## Bacillus subtilis Trifunctional nucleotide phosphoesterase protein YfkN (yfkN) [O34313]

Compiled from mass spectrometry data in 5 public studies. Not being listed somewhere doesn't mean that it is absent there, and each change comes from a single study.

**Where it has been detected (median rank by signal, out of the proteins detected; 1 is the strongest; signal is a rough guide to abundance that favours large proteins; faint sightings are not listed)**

• cultured cells — #490 of 1600 (3 studies, 490 to 650)
• pellicle biofilm — #620 of 2500 (1 study)
• spores — #900 of 1300 (1 study)

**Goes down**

• 3% ethanol (60 min) vs untreated — Bacillus subtilis PY79 wild-type cells — 1.6× (n=3)
• 3% ethanol (60 min) vs untreated, in stressosome deletion strain — Bacillus subtilis PY79 cells with clean deletion of rsbRA-rsbS and all other stressosome components — 1.5× (n=3)
• 20 h vs 8 h of biofilm growth — pellicle biofilm of Bacillus subtilis NCIB 3610 — 1.7× (n=3)